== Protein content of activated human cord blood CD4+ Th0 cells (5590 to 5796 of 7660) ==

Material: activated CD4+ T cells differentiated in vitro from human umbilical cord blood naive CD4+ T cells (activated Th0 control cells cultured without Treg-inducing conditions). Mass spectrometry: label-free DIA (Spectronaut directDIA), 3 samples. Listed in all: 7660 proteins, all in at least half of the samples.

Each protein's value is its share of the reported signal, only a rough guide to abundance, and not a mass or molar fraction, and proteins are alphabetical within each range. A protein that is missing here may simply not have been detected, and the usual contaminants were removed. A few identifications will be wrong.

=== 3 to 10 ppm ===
Disintegrin and metalloproteinase domain-containing protein 19 (ADAM19); AF4/FMR2 family member 1 (AFF1); AFG1-like ATPase (AFG1L); Proline-rich AKT1 substrate 1 (AKT1S1); RAC-beta serine/threonine-protein kinase (AKT2); Apolipoprotein A-I (APOA1); Rho guanine nucleotide exchange factor 7 (ARHGEF7); E3 ubiquitin-protein ligase ARIH1 (ARIH1); Armadillo repeat-containing protein 8 (ARMC8); Damage-control phosphatase ARMT1 (ARMT1).
ATP synthase subunit C lysine N-methyltransferase (ATPSCKMT); Attractin (ATRN); Beta-1,3-glucosyltransferase (B3GLCT); BAR/IMD domain-containing adapter protein 2 (BAIAP2); Ubiquitin carboxyl-terminal hydrolase BAP1 (BAP1); C2 domain-containing protein 3 (C2CD3); CDK5 and ABL1 enzyme substrate 2 (CABLES2); Caspase-6 (CASP6); CD151 antigen (CD151); T-cell surface glycoprotein CD1b (CD1B).
Cyclin-dependent kinase 4 (CDK4); Centrosomal protein of 72 kDa (CEP72); Cytokine-inducible SH2-containing protein (CISH); Consortin (CNST); COMM domain-containing protein 2 (COMMD2); COMM domain-containing protein 9 (COMMD9); Cytochrome P450 2U1 (CYP2U1); Dynein axonemal heavy chain 12 (DNAH12); Transcription factor E2F6 (E2F6); ELL-associated factor 2 (EAF2).
Protein ecdysoneless homolog (ECD); Early growth response protein 3 (EGR3); Ephrin type-A receptor 1 (EPHA1); Elongin BC and Polycomb repressive complex 2-associated protein (EPOP); F-box/LRR-repeat protein 12 (FBXL12); Tissue alpha-L-fucosidase (FUCA1); Glucose-6-phosphatase 3 (G6PC3); GTP cyclohydrolase 1 feedback regulatory protein (GCHFR); Flap endonuclease GEN homolog 1 (GEN1); ADP-ribosylation factor-binding protein GGA2 (GGA2).
Hyaluronan and proteoglycan link protein 3 (HAPLN3); HAUS augmin-like complex subunit 8 (HAUS8); E3 ubiquitin-protein ligase HECTD3 (HECTD3); Probable E3 ubiquitin-protein ligase HERC1 (HERC1); HIG1 domain family member 2A, mitochondrial (HIGD2A); Interferon alpha/beta receptor 1 (IFNAR1); Immunoglobulin-binding protein 1 (IGBP1); IGF-like family receptor 1 (IGFLR1); Mitochondrial inner membrane protease subunit 2 (IMMP2L); INO80 complex subunit D (INO80D).
Iron-responsive element-binding protein 2 (IREB2); Protein KHNYN (KHNYN); Krueppel-like factor 16 (KLF16); Lysosome-associated membrane glycoprotein 3 (LAMP3); Hormone-sensitive lipase (LIPE); Octanoyl-[acyl-carrier-protein]:protein N-octanoyltransferase LIPT2, mitochondrial (LIPT2); Leucine-zipper-like transcriptional regulator 1 (LZTR1); Mitogen-activated protein kinase kinase kinase 1 (MAP3K1); Muscleblind-like protein 3 (MBNL3); Myocyte-specific enhancer factor 2D (MEF2D).
Major facilitator superfamily domain-containing protein 12 (MFSD12); Mannose-6-phosphate isomerase (MPI); Melanoregulin (MREG); Unconventional myosin-Ic (MYO1C); N-alpha-acetyltransferase 30 (NAA30); E3 ubiquitin-protein ligase NEDD4-like (NEDD4L); Transcriptional repressor NF-X1 (NFX1); Nischarin (NISCH); NPC intracellular cholesterol transporter 2 (NPC2); 5'(3')-deoxyribonucleotidase, cytosolic type (NT5C).
Cytosolic purine 5'-nucleotidase (NT5C2); ORC ubiquitin ligase 1 (OBI1); Phosphatidylinositol 5-phosphate 4-kinase type-2 gamma (PIP4K2C); Cytosolic phospholipase A2 (PLA2G4A); Pleckstrin homology domain-containing family M member 2 (PLEKHM2); PMS1 protein homolog 1 (PMS1); Pogo transposable element with KRAB domain (POGK); DNA polymerase beta (POLB); Protein phosphatase 1B (PPM1B); Protein phosphatase 1F (PPM1F).
Protein phosphatase 3 catalytic subunit alpha (PPP3CA); Protein kinase C iota type (PRKCI); Putative peptidyl-tRNA hydrolase PTRHD1 (PTRHD1); Ras-related protein Rab-32 (RAB32); DNA repair protein RAD51 homolog 1 (RAD51); RAB6A-GEF complex partner protein 2 (RGP1); Guanine nucleotide exchange factor subunit RIC1 (RIC1); Small ribosomal subunit protein eS26 (RPS26); Ribosomal protein S6 kinase beta-1 (RPS6KB1); Sphingosine 1-phosphate receptor 1 (S1PR1).
Equilibrative nucleoside transporter 2 (SLC29A2); Sodium/hydrogen exchanger 9B2 (SLC9B2); Serglycin (SRGN); Transcription factor SPT20 homolog (SUPT20H); TBC1 domain family member 20 (TBC1D20); TBC1 domain family member 23 (TBC1D23); Tudor domain-containing protein 3 (TDRD3); Transcription factor EB (TFEB); Treslin (TICRR); TLC domain-containing protein 3A (TLCD3A).
Tumor necrosis factor ligand superfamily member 11 (TNFSF11); Trinucleotide repeat-containing gene 18 protein (TNRC18); Trinucleotide repeat-containing gene 6B protein (TNRC6B); EKC/KEOPS complex subunit TPRKB (TPRKB); TRAF-type zinc finger domain-containing protein 1 (TRAFD1); Trafficking protein particle complex subunit 11 (TRAPPC11); Gamma-tubulin complex component 6 (TUBGCP6); Ubiquitin-like protein 3 (UBL3); Uridine-cytidine kinase-like 1 (UCKL1); E3 ubiquitin-protein ligase XIAP (XIAP).
Exportin-6 (XPO6); Zinc finger and BTB domain-containing protein 1 (ZBTB1); Zinc finger CCHC domain-containing protein 3 (ZCCHC3); Protrudin (ZFYVE27); Zinc finger protein 518B (ZNF518B); Zinc finger protein 581 (ZNF581).

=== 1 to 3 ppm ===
Protein ABHD18 (ABHD18); Arf-GAP with coiled-coil, ANK repeat and PH domain-containing protein 2 (ACAP2); Disintegrin and metalloproteinase domain-containing protein 15 (ADAM15); Disintegrin and metalloproteinase domain-containing protein 8 (ADAM8); Axin interactor, dorsalization-associated protein (AIDA); DNA dC->dU-editing enzyme APOBEC-3D (APOBEC3D); Rho GTPase-activating protein 19 (ARHGAP19); Autophagy protein 5 (ATG5); Serine hydrolase BPHL (BPHL); Coiled-coil domain-containing protein 97 (CCDC97); Protein CEBPZOS (CEBPZOS); Centrosomal protein of 85 kDa (CEP85); Bis(monoacylglycero)phosphate synthase CLN5 (CLN5); Calponin-3 (CNN3); Contactin-associated protein 1 (CNTNAP1); Src substrate cortactin (CTTN); Cytoplasmic FMR1-interacting protein 1 (CYFIP1); Lariat debranching enzyme (DBR1); DDB1- and CUL4-associated factor 5 (DCAF5).
DENN domain-containing protein 4B (DENND4B); DNA fragmentation factor subunit alpha (DFFA); Dynein axonemal heavy chain 7 (DNAH7); DnaJ homolog subfamily C member 14 (DNAJC14); Ephrin-B1 (EFNB1); DNA excision repair protein ERCC-6-like (ERCC6L); Exocyst complex component 8 (EXOC8); F-box/LRR-repeat protein 4 (FBXL4); F-box only protein 6 (FBXO6); FIGNL1-interacting regulator of recombination and mitosis (FIRRM); FLYWCH family member 2 (FLYWCH2); ADP-ribosylation factor-binding protein GGA3 (GGA3); DNA replication complex GINS protein SLD5 (GINS4); Golgin subfamily A member 1 (GOLGA1); Golgi phosphoprotein 3-like (GOLPH3L); Transcription initiation factor IIE subunit beta (GTF2E2); Haptoglobin (HP); Insulin-like growth factor 1 receptor (IGF1R); Interferon regulatory factor 2-binding protein 1 (IRF2BP1).
Katanin p80 WD40 repeat-containing subunit B1 (KATNB1); Histone-lysine N-methyltransferase KMT5B (KMT5B); Beta-1,3-N-acetylglucosaminyltransferase lunatic fringe (LFNG); Protein lin-9 homolog (LIN9); LIM domain only protein 7 (LMO7); Mitotic spindle assembly checkpoint protein MAD2B (MAD2L2); Mucosa-associated lymphoid tissue lymphoma translocation protein 1 (MALT1); Membrane-bound glycerophospholipid O-acyltransferase 2 (MBOAT2); MTOR-associated protein MEAK7 (MEAK7); Myelin protein zero-like protein 1 (MPZL1); Mitotic-spindle organizing protein 2A (MZT2A); SOSS complex subunit B2 (NABP1); Protein mono-ADP-ribosyltransferase PARP10 (PARP10); mRNA (2'-O-methyladenosine-N(6)-)-methyltransferase (PCIF1); Protein PET117 homolog, mitochondrial (PET117); PHD finger protein 1 (PHF1); 1-phosphatidylinositol 4,5-bisphosphate phosphodiesterase beta-3 (PLCB3); Protein O-mannosyl-transferase 1 (POMT1); Phosphopantothenate--cysteine ligase (PPCS).
Serine/threonine-protein phosphatase 4 regulatory subunit 3A (PPP4R3A); N-acetyltaurine hydrolase (PTER); Pyrroline-5-carboxylate reductase 3 (PYCR3); Guanine nucleotide exchange factor MSS4 (RABIF); Receptor expression-enhancing protein 6 (REEP6); Retinoic acid receptor RXR-alpha (RXRA); NAD(+) hydrolase SARM1 (SARM1); Protein strawberry notch homolog 1 (SBNO1); SH2 domain-containing protein 3C (SH2D3C); Ski oncogene (SKI); Solute carrier organic anion transporter family member 4A1 (SLCO4A1); STE20-like serine/threonine-protein kinase (SLK); Vacuolar-sorting protein SNF8 (SNF8); Suppressor of cytokine signaling 1 (SOCS1); Cytospin-B (SPECC1); Spindlin interactor and repressor of chromatin-binding protein (SPINDOC); Serine/threonine-protein kinase TAO1 (TAOK1); Transforming growth factor-beta receptor-associated protein 1 (TGFBRAP1); Translation machinery-associated protein 7 (TMA7).
Activated CDC42 kinase 1 (TNK2); Trem-like transcript 2 protein (TREML2); Tetratricopeptide repeat protein 17 (TTC17); TELO2-interacting protein 2 (TTI2); Protein tweety homolog 3 (TTYH3); Thioredoxin domain-containing protein 9 (TXNDC9); Ubiquitin-protein ligase E3C (UBE3C); Ubiquitin carboxyl-terminal hydrolase 8 (USP8); Vacuolar protein sorting-associated protein 28 homolog (VPS28); GATOR2 complex protein WDR59 (WDR59); Wolframin (WFS1); Zinc finger protein 174 (ZNF174); Zinc finger protein 319 (ZNF319); Zinc finger protein 579 (ZNF579); Zinc finger protein 787 (ZNF787).